Homo sapiens Potassium voltage-gated channel subfamily A member 10 (KCNA10) [Q16322]

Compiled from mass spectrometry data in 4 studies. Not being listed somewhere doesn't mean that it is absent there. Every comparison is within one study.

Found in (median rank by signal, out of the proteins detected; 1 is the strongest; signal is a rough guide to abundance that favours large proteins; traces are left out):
• blood neutrophils  rank 2800 of 4200 (2 studies, 2500 to 3100)

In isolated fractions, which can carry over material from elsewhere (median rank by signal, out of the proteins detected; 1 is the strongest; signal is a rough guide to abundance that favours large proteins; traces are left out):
• HCT116 cells, nucleus  rank 1200 of 4700 (1 study)

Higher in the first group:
• doxycycline-induced EWSR1-FLI1 knockdown vs untreated [human EW-7 Ewing sarcoma cells with doxycycline-inducible EWSR1-FLI1 shRNA]: 2.1× (n=3)
• doxycycline-induced EWSR1-FLI1 knockdown vs untreated [human MHH-ES-1 Ewing sarcoma cells with doxycycline-inducible EWSR1-FLI1 shRNA]: 2.3× (n=3)
• doxycycline-induced EWSR1-FLI1 knockdown vs untreated [human RD-ES Ewing sarcoma cells with doxycycline-inducible EWSR1-FLI1 shRNA]: 1.7× (n=3)